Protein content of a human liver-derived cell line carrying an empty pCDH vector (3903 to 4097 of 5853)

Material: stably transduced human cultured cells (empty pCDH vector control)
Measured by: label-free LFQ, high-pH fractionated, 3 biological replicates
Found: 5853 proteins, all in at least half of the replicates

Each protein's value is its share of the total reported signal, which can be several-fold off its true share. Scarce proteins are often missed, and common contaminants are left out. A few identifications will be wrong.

3903. Thyroid receptor-interacting protein 6 (TRIP6) [Q15654]  14 ppm
3904. General transcription and DNA repair factor IIH helicase/translocase subunit XPB (ERCC3) [P19447]  14 ppm
3905. Fragile X messenger ribonucleoprotein 1 (FMR1) [Q06787]  14 ppm
3906. Mediator of RNA polymerase II transcription subunit 20 (MED20) [Q9H944]  14 ppm
3907. Xaa-Arg dipeptidase (PM20D2) [Q8IYS1]  14 ppm
3908. Centriole and centriolar satellite protein OFD1 (OFD1) [O75665]  14 ppm
3909. Germinal-center associated nuclear protein (MCM3AP) [O60318]  14 ppm
3910. Insulin receptor (INSR) [P06213]  14 ppm
3911. GRIP and coiled-coil domain-containing protein 1 (GCC1) [Q96CN9]  14 ppm
3912. eIF-2-alpha kinase GCN2 (EIF2AK4) [Q9P2K8]  14 ppm
3913. Rab GTPase-binding effector protein 2 (RABEP2) [Q9H5N1]  14 ppm
3914. LLGL scribble cell polarity complex component 2 (LLGL2) [Q6P1M3]  14 ppm
3915. Telomeric repeat-binding factor 2-interacting protein 1 (TERF2IP) [Q9NYB0]  14 ppm
3916. Coactosin-like protein (COTL1) [Q14019]  14 ppm
3917. NudC domain-containing protein 3 (NUDCD3) [Q8IVD9]  14 ppm
3918. Guided entry of tail-anchored proteins factor CAMLG (CAMLG) [P49069]  14 ppm
3919. E3 ubiquitin-protein ligase RNF113A (RNF113A) [O15541]  14 ppm
3920. Surfeit locus protein 2 (SURF2) [Q15527]  14 ppm
3921. Kinesin-like protein KIF20B (KIF20B) [Q96Q89]  14 ppm
3922. Histone-lysine N-methyltransferase EHMT2 (EHMT2) [Q96KQ7]  14 ppm
3923. Synergin gamma (SYNRG) [Q9UMZ2]  14 ppm
3924. Mitochondrial fission process protein 1 (MTFP1) [Q9UDX5]  14 ppm
3925. Cilia- and flagella-associated protein 20 (CFAP20) [Q9Y6A4]  14 ppm
3926. Cadherin EGF LAG seven-pass G-type receptor 2 (CELSR2) [Q9HCU4]  14 ppm
3927. Protein ARK2N (ARK2N) [Q96B23]  14 ppm
3928. Band 4.1-like protein 1 (EPB41L1) [Q9H4G0]  14 ppm
3929. Ferredoxin-2, mitochondrial (FDX2) [Q6P4F2]  14 ppm
3930. Intersectin-2 (ITSN2) [Q9NZM3]  14 ppm
3931. Ceramide transfer protein (CERT1) [Q9Y5P4]  14 ppm
3932. UbiA prenyltransferase domain-containing protein 1 (UBIAD1) [Q9Y5Z9]  14 ppm
3933. Target of EGR1 protein 1 (TOE1) [Q96GM8]  14 ppm
3934. Mitofusin-2 (MFN2) [O95140]  14 ppm
3935. Autophagy protein 5 (ATG5) [Q9H1Y0]  14 ppm
3936. Serine/threonine-protein kinase TAO1 (TAOK1) [Q7L7X3]  14 ppm
3937. Serine-protein kinase ATM (ATM) [Q13315]  14 ppm
3938. Translation machinery-associated protein 7 (TMA7) [Q9Y2S6]  14 ppm, detected in 2 of 3
3939. Endoplasmic reticulum-Golgi intermediate compartment protein 3 (ERGIC3) [Q9Y282]  14 ppm
3940. Syntenin-1 (SDCBP) [O00560]  14 ppm
3941. Volume-regulated anion channel subunit LRRC8A (LRRC8A) [Q8IWT6]  14 ppm
3942. Kinetochore-associated protein DSN1 homolog (DSN1) [Q9H410]  14 ppm
3943. CCR4-NOT transcription complex subunit 11 (CNOT11) [Q9UKZ1]  14 ppm
3944. Spastin (SPAST) [Q9UBP0]  14 ppm
3945. Acyl-CoA synthetase short-chain family member 3, mitochondrial (ACSS3) [Q9H6R3]  14 ppm
3946. Ubiquitin-conjugating enzyme E2 J1 (UBE2J1) [Q9Y385]  14 ppm
3947. Histone-lysine N-methyltransferase EHMT1 (EHMT1) [Q9H9B1]  14 ppm
3948. Formylglycine-generating enzyme (SUMF1) [Q8NBK3]  14 ppm
3949. Disks large-associated protein 5 (DLGAP5) [Q15398]  14 ppm
3950. Muskelin (MKLN1) [Q9UL63]  14 ppm
3951. Malonyl-CoA decarboxylase, mitochondrial (MLYCD) [O95822]  14 ppm
3952. E3 ubiquitin-protein ligase KCMF1 (KCMF1) [Q9P0J7]  14 ppm
3953. Small ribosomal subunit protein bS21m (MRPS21) [P82921]  14 ppm, detected in 2 of 3
3954. C2 domain-containing protein 5 (C2CD5) [Q86YS7]  14 ppm
3955. Sorting nexin-15 (SNX15) [Q9NRS6]  14 ppm
3956. DNA-directed RNA polymerase I subunit RPA43 (POLR1F) [Q3B726]  14 ppm
3957. Procathepsin L (CTSL) [P07711]  14 ppm
3958. Upstream-binding protein 1 (UBP1) [Q9NZI7]  14 ppm
3959. MAU2 chromatid cohesion factor homolog (MAU2) [Q9Y6X3]  14 ppm
3960. PITH domain-containing protein 1 (PITHD1) [Q9GZP4]  14 ppm
3961. 2-oxoisovalerate dehydrogenase subunit alpha, mitochondrial (BCKDHA) [P12694]  14 ppm
3962. Rapamycin-insensitive companion of mTOR (RICTOR) [Q6R327]  13 ppm
3963. E3 SUMO-protein ligase CBX4 (CBX4) [O00257]  13 ppm
3964. E3 ubiquitin-protein ligase Praja-2 (PJA2) [O43164]  13 ppm
3965. Rho guanine nucleotide exchange factor 16 (ARHGEF16) [Q5VV41]  13 ppm
3966. WW domain-binding protein 4 (WBP4) [O75554]  13 ppm
3967. U3 small nucleolar RNA-associated protein NOL7 (NOL7) [Q9UMY1]  13 ppm
3968. Ectonucleotide pyrophosphatase/phosphodiesterase family member 1 (ENPP1) [P22413]  13 ppm
3969. Exocyst complex component 3 (EXOC3) [O60645]  13 ppm
3970. rRNA N(6)-adenosine-methyltransferase METTL5 (METTL5) [Q9NRN9]  13 ppm
3971. 28S rRNA (uridine-N(3))-methyltransferase (SPOUT1) [Q5T280]  13 ppm
3972. Terminal uridylyltransferase 4 (TUT4) [Q5TAX3]  13 ppm
3973. Protein NDRG2 (NDRG2) [Q9UN36]  13 ppm
3974. Caspase-3 (CASP3) [P42574]  13 ppm
3975. Cyclic GMP-AMP phosphodiesterase SMPDL3A (SMPDL3A) [Q92484]  13 ppm
3976. Mortality factor 4-like protein 2 (MORF4L2) [Q15014]  13 ppm
3977. Large ribosomal subunit protein uL10m (MRPL10) [Q7Z7H8]  13 ppm
3978. Syntaxin-10 (STX10) [O60499]  13 ppm
3979. Lysosome-associated membrane glycoprotein 2 (LAMP2) [P13473]  13 ppm
3980. Intermembrane lipid transfer protein VPS13D (VPS13D) [Q5THJ4]  13 ppm
3981. WD repeat-containing protein 81 (WDR81) [Q562E7]  13 ppm
3982. Phosphatidylinositol-3,5-bisphosphate 3-phosphatase MTMR14 (MTMR14) [Q8NCE2]  13 ppm
3983. Calcium-binding and coiled-coil domain-containing protein 2 (CALCOCO2) [Q13137]  13 ppm
3984. Phosphorylase b kinase regulatory subunit alpha, liver isoform (PHKA2) [P46019]  13 ppm
3985. 2-oxoadipate dehydrogenase complex component E1 (DHTKD1) [Q96HY7]  13 ppm
3986. Centrosomal protein of 131 kDa (CEP131) [Q9UPN4]  13 ppm
3987. Ankyrin repeat domain-containing protein SOWAHC (SOWAHC) [Q53LP3]  13 ppm
3988. Vesicle transport protein SFT2C (SFT2D3) [Q587I9]  13 ppm
3989. COMM domain-containing protein 3 (COMMD3) [Q9UBI1]  13 ppm
3990. Syntaxin-18 (STX18) [Q9P2W9]  13 ppm
3991. Peptidyl-prolyl cis-trans isomerase FKBP7 (FKBP7) [Q9Y680]  13 ppm
3992. E3 ubiquitin-protein ligase TRIM32 (TRIM32) [Q13049]  13 ppm
3993. Formin-binding protein 1 (FNBP1) [Q96RU3]  13 ppm
3994. Tetratricopeptide repeat protein 4 (TTC4) [O95801]  13 ppm
3995. Reduced folate transporter (SLC19A1) [P41440]  13 ppm
3996. N-acetylglucosamine-1-phosphodiester alpha-N-acetylglucosaminidase (NAGPA) [Q9UK23]  13 ppm
3997. Charged multivesicular body protein 2b (CHMP2B) [Q9UQN3]  13 ppm
3998. Ras-associated and pleckstrin homology domains-containing protein 1 (RAPH1) [Q70E73]  13 ppm
3999. Beta-parvin (PARVB) [Q9HBI1]  13 ppm
4000. Echinoderm microtubule-associated protein-like 1 (EML1) [O00423]  13 ppm
4001. Cytochrome b (MT-CYB) [P00156]  13 ppm
4002. Neurobeachin-like protein 2 (NBEAL2) [Q6ZNJ1]  13 ppm
4003. Cyclin-T1 (CCNT1) [O60563]  13 ppm
4004. Intraflagellar transport protein 74 homolog (IFT74) [Q96LB3]  13 ppm
4005. Toll-interacting protein (TOLLIP) [Q9H0E2]  13 ppm
4006. Derlin-2 (DERL2) [Q9GZP9]  13 ppm
4007. Ras-related GTP-binding protein A (RRAGA/RRAGB) [Q7L523]  13 ppm
4008. Golgi membrane protein 1 (GOLM1) [Q8NBJ4]  13 ppm
4009. Serine incorporator 1 (SERINC1) [Q9NRX5]  13 ppm, detected in 2 of 3
4010. Glycerol-3-phosphate dehydrogenase 1-like protein (GPD1L) [Q8N335]  13 ppm
4011. Peroxisomal ATPase PEX6 (PEX6) [Q13608]  13 ppm
4012. HAUS augmin-like complex subunit 1 (HAUS1) [Q96CS2]  13 ppm
4013. Maleylacetoacetate isomerase (GSTZ1) [O43708]  13 ppm
4014. Long-chain fatty acid transport protein 2 (SLC27A2) [O14975]  13 ppm
4015. NADH dehydrogenase [ubiquinone] 1 alpha subcomplex subunit 3 (NDUFA3) [O95167]  13 ppm
4016. Neurotensin/neuromedin N (NTS) [P30990]  13 ppm
4017. Solute carrier family 2, facilitated glucose transporter member 2 (SLC2A2) [P11168]  13 ppm
4018. RNA-binding motif, single-stranded-interacting protein 2 (RBMS2) [Q15434]  13 ppm
4019. p53 apoptosis effector related to PMP-22 (PERP) [Q96FX8]  13 ppm
4020. Origin recognition complex subunit 2 (ORC2) [Q13416]  13 ppm
4021. ATPase MORC2 (MORC2) [Q9Y6X9]  13 ppm
4022. Serine/threonine-protein kinase A-Raf (ARAF) [P10398]  13 ppm
4023. Probable proline--tRNA ligase, mitochondrial (PARS2) [Q7L3T8]  13 ppm
4024. GPN-loop GTPase 3 (GPN3) [Q9UHW5]  13 ppm
4025. Ribosomal protein S6 kinase alpha-4 (RPS6KA4) [O75676]  13 ppm
4026. Phosphatidylinositol 4-kinase alpha (PI4KA) [P42356]  13 ppm
4027. Nuclear receptor coactivator 2 (NCOA2) [Q15596]  13 ppm
4028. Trafficking protein particle complex subunit 1 (TRAPPC1) [Q9Y5R8]  13 ppm
4029. Ribosomal RNA processing protein 36 homolog (RRP36) [Q96EU6]  13 ppm
4030. Antigen peptide transporter 2 (TAP2) [Q03519]  13 ppm
4031. Vacuolar protein sorting-associated protein 52 homolog (VPS52) [Q8N1B4]  13 ppm
4032. Nicastrin (NCSTN) [Q92542]  13 ppm
4033. Valine--tRNA ligase, mitochondrial (VARS2) [Q5ST30]  13 ppm
4034. Ribosome quality control complex subunit TCF25 (TCF25) [Q9BQ70]  13 ppm
4035. Coiled-coil domain-containing protein 25 (CCDC25) [Q86WR0]  13 ppm
4036. Golgi pH regulator B (GPR89B/GPR89A) [P0CG08]  13 ppm
4037. Probable imidazolonepropionase (AMDHD1) [Q96NU7]  13 ppm
4038. Small ribosomal subunit protein uS12m (MRPS12) [O15235]  13 ppm, detected in 2 of 3
4039. Ral GTPase-activating protein subunit alpha-2 (RALGAPA2) [Q2PPJ7]  13 ppm
4040. Mitochondrial import inner membrane translocase subunit Tim29 (TIMM29) [Q9BSF4]  13 ppm
4041. Mitochondrial chaperone BCS1 (BCS1L) [Q9Y276]  13 ppm
4042. Synaptosomal-associated protein 25 (SNAP25) [P60880]  13 ppm
4043. ARF GTPase-activating protein GIT2 (GIT2) [Q14161]  13 ppm
4044. Pleckstrin homology domain-containing family A member 1 (PLEKHA1) [Q9HB21]  13 ppm
4045. Nuclear factor of activated T-cells 5 (NFAT5) [O94916]  13 ppm
4046. E3 ubiquitin-protein ligase MARCHF5 (MARCHF5) [Q9NX47]  13 ppm
4047. Ubiquitin-conjugating enzyme E2 A (UBE2A) [P49459]  13 ppm
4048. Serine/threonine-protein kinase PLK1 (PLK1) [P53350]  12 ppm
4049. Small ribosomal subunit protein bS1m (MRPS28) [Q9Y2Q9]  12 ppm
4050. Synaptophysin-like protein 1 (SYPL1) [Q16563]  12 ppm
4051. TraB domain-containing protein (TRABD) [Q9H4I3]  12 ppm
4052. Mediator of RNA polymerase II transcription subunit 12 (MED12) [Q93074]  12 ppm
4053. Nicotinamide/nicotinic acid mononucleotide adenylyltransferase 1 (NMNAT1) [Q9HAN9]  12 ppm
4054. N-acetyltransferase 8 (NAT8) [Q9UHE5]  12 ppm
4055. Syntaxin-binding protein 4 (STXBP4) [Q6ZWJ1]  12 ppm
4056. Fructosamine-3-kinase (FN3K) [Q9H479]  12 ppm
4057. Protein THEM6 (THEM6) [Q8WUY1]  12 ppm
4058. DNA-directed RNA polymerase II subunit GRINL1A, isoforms 4/5 (POLR2M) [Q6EEV4]  12 ppm
4059. Mitochondrial ubiquitin ligase activator of NFKB 1 (MUL1) [Q969V5]  12 ppm
4060. Transmembrane protein 192 (TMEM192) [Q8IY95]  12 ppm
4061. AT-rich interactive domain-containing protein 3B (ARID3B) [Q8IVW6]  12 ppm
4062. Retinol dehydrogenase 14 (RDH14) [Q9HBH5]  12 ppm
4063. Probable thioesterase PNKD (PNKD) [Q8N490]  12 ppm
4064. Nitric oxide-associated protein 1 (NOA1) [Q8NC60]  12 ppm
4065. Deoxyhypusine synthase (DHPS) [P49366]  12 ppm
4066. ATP synthase mitochondrial F1 complex assembly factor 1 (ATPAF1) [Q5TC12]  12 ppm
4067. Calpain-7 (CAPN7) [Q9Y6W3]  12 ppm
4068. Coiled-coil and C2 domain-containing protein 1B (CC2D1B) [Q5T0F9]  12 ppm
4069. Phosphomannomutase 1 (PMM1) [Q92871]  12 ppm
4070. Phosphatidate cytidylyltransferase, mitochondrial (TAMM41) [Q96BW9]  12 ppm
4071. Nucleotide triphosphate diphosphatase NUDT15 (NUDT15) [Q9NV35]  12 ppm
4072. NADPH-dependent diflavin oxidoreductase 1 (NDOR1) [Q9UHB4]  12 ppm
4073. Disks large-associated protein 4 (DLGAP4) [Q9Y2H0]  12 ppm
4074. Kinesin-like protein KIF20A (KIF20A) [O95235]  12 ppm
4075. Probable helicase senataxin (SETX) [Q7Z333]  12 ppm
4076. Nonsense-mediated mRNA decay factor SMG8 (SMG8) [Q8ND04]  12 ppm
4077. HEAT repeat-containing protein 5A (HEATR5A) [Q86XA9]  12 ppm
4078. Probable arginine--tRNA ligase, mitochondrial (RARS2) [Q5T160]  12 ppm
4079. Translation initiation factor IF-2, mitochondrial (MTIF2) [P46199]  12 ppm
4080. Telomeric repeat-binding factor 2 (TERF2) [Q15554]  12 ppm
4081. Protein disulfide isomerase CRELD1 (CRELD1) [Q96HD1]  12 ppm
4082. Ergosterol biosynthetic protein 28 homolog (ERG28) [Q9UKR5]  12 ppm
4083. Protein FAM234A (FAM234A) [Q9H0X4]  12 ppm
4084. SWI/SNF-related matrix-associated actin-dependent regulator of chromatin subfamily A containing DEAD/H box 1 (SMARCAD1) [Q9H4L7]  12 ppm
4085. Centromere protein F (CENPF) [P49454]  12 ppm
4086. ADP-ribosylation factor-related protein 1 (ARFRP1) [Q13795]  12 ppm
4087. Gigaxonin (GAN) [Q9H2C0]  12 ppm
4088. Acylphosphatase-1 (ACYP1) [P07311]  12 ppm
4089. Actin-related protein 5 (ACTR5) [Q9H9F9]  12 ppm
4090. ATP-dependent DNA helicase DDX31 (DDX31) [Q9H8H2]  12 ppm
4091. Bifunctional polynucleotide phosphatase/kinase (PNKP) [Q96T60]  12 ppm
4092. Coiled-coil and C2 domain-containing protein 1A (CC2D1A) [Q6P1N0]  12 ppm
4093. Dimethylglycine dehydrogenase, mitochondrial (DMGDH) [Q9UI17]  12 ppm, detected in 2 of 3
4094. tRNA N(3)-cytidine methyltransferase METTL2B (METTL2B/METTL2A) [Q6P1Q9]  12 ppm
4095. Grancalcin (GCA) [P28676]  12 ppm
4096. Ribose-5-phosphate isomerase (RPIA) [P49247]  12 ppm
4097. Iron-sulfur cluster assembly factor IBA57, mitochondrial (IBA57) [Q5T440]  12 ppm